== Homo sapiens Coiled-coil domain-containing protein 141 (CCDC141) ==

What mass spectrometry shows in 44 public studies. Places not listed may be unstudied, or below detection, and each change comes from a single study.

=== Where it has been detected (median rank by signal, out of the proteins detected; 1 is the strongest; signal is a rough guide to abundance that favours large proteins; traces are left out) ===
right atrium	rank 700 of 5200 (2 studies, 470 to 930)
heart left ventricle	rank 550 of 3100 (5 studies, 420 to 710)
interventricular septum	rank 730 of 5400 (1 study)
heart	rank 670 of 4200 (3 studies, 500 to 1200)
left ventricle	rank 880 of 5000 (5 studies, 500 to 1500)
left atrium	rank 950 of 5300 (1 study)
cardiac organoids	rank 1100 of 5200 (2 studies, 870 to 1300)
left atrial appendage	rank 710 of 2200 (1 study)
iPSC-derived cardiomyocytes	rank 1400 of 6000 (7 studies, 530 to 2800)
myocardium	rank 960 of 2800 (1 study)
urinary bladder	rank 760 of 1600 (1 study)
iPSC-derived cardiac cells	rank 1700 of 6800 (1 study)
right atrial appendage	rank 1300 of 3900 (1 study)
iPSC-derived cardioids	rank 1600 of 4600 (1 study)
myotubes	rank 1300 of 2500 (1 study)
stem cell-derived cardiomyocyte aggregates	rank 1800 of 4000 (1 study)
cardiac microtissue	rank 1800 of 3300 (1 study)
embryonic stem cells	rank 4600 of 8900 (1 study)
placenta barrier model	rank 4100 of 7000 (1 study)
embryoid bodies	rank 4800 of 8900 (1 study)
foreskin fibroblasts	rank 5400 of 8800 (1 study)
lymphoma cell lines	rank 6100 of 9100 (1 study)
Huh7 cells	rank 7200 of 11000 (1 study)
1321N1 cells	rank 7300 of 11000 (1 study)
SK-MEL-28 cells	rank 7500 of 11000 (1 study)

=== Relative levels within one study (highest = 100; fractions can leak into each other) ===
MN-60 cells 100, SUP-B15 cells 77, MHH-CALL-3 cells 69, KOPN-8 cells 57, down to ALL-PO cells 7

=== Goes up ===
day 60 vs day 5 of maturation, wild type, in human iPSC-derived cardiomyocytes: 3× (n=3)
day 60 vs day 5 of maturation, cTnC D65A mutant, in human iPSC-derived cardiomyocytes: 2.3× (n=3)
day 4 of differentiation vs day 0 iPSCs, in human Ff-I01 iPSCs differentiated into hepatocyte-like cells in 2D culture: 3.4× (n=2)
day 7 of differentiation vs day 0 iPSCs, in human Ff-I01 iPSCs differentiated into hepatocyte-like cells in 2D culture: 7.3× (n=3)
day 9 of differentiation vs day 0 iPSCs, in human Ff-I01 iPSCs differentiated into hepatocyte-like cells in 2D culture: 13× (n=3)
day 11 of differentiation vs day 0 iPSCs, in human Ff-I01 iPSCs differentiated into hepatocyte-like cells in 2D culture: 10× (n=3); this study has 2 more such comparisons
differentiation day 1 (24 h) vs proliferating myoblasts (day -1), in immortalized human KM155C25 skeletal muscle satellite cells: 1.5× (n=3)
differentiation day 2 (48 h) vs proliferating myoblasts (day -1), in immortalized human KM155C25 skeletal muscle satellite cells: 1.9× (n=3)
differentiation day 3 (72 h) vs proliferating myoblasts (day -1), in immortalized human KM155C25 skeletal muscle satellite cells: 2.8× (n=3)
differentiation day 4 (96 h) vs proliferating myoblasts (day -1), in immortalized human KM155C25 skeletal muscle satellite cells: 3.9× (n=3)
IGF1 supplementation vs none, day 3 of differentiation, in primary human myotubes differentiated in culture from skeletal muscle myoblasts in serum-free medium: 1.5× (n=4)
day 10 vs day 1 of differentiation, without IGF1, in primary human myotubes differentiated in culture from skeletal muscle myoblasts in serum-free medium: 4.6× (n=4)
day 10 vs day 1 of differentiation, with IGF1, in primary human myotubes differentiated in culture from skeletal muscle myoblasts in serum-free medium: 4.7× (n=4)
stage T2-T3 grade 3 vs stage Ta grade 1 tumours, in urothelial bladder cancer tissue from patients: 2× (n=6)

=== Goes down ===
day 1 vs day 0 of neuronal differentiation, in H9 human embryonic stem cells differentiating into induced neurons by NGN2 induction: 2× (n=2)
day 2 vs day 0 of neuronal differentiation, in H9 human embryonic stem cells differentiating into induced neurons by NGN2 induction: 5.6× (n=2)
day 4 vs day 0 of neuronal differentiation, in H9 human embryonic stem cells differentiating into induced neurons by NGN2 induction: 17× (n=2)
day 6 vs day 0 of neuronal differentiation, in H9 human embryonic stem cells differentiating into induced neurons by NGN2 induction: 29× (n=2); this study has 3 more such comparisons
CTCF degradation by IAA (48 h) vs untreated, in human SEM B-cell acute lymphoblastic leukemia cells carrying an auxin-inducible degron on CTCF: 1.4× (n=3)
TBXT-inhibiting DARPin D4 vs control DARPin E3_5, both with non-targeting sgRNA, in human UM-Chor1 chordoma cells expressing Cas9: 1.9× (n=3)
TBXT-inhibiting DARPin D4 vs control DARPin E3_5, both with IGFBP3 knockout, in human UM-Chor1 chordoma cells expressing Cas9: 2× (n=3)

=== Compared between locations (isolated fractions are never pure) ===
foreskin fibroblasts vs HS980 embryonic stem cells, in Homo sapiens: 1.4× lower (n=3)

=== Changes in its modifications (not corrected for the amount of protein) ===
S1316 phosphorylation (Q6ZP82): advanced heart failure vs non-failing control, in left ventricle myocardium of adult humans: 1.5× higher (n=8)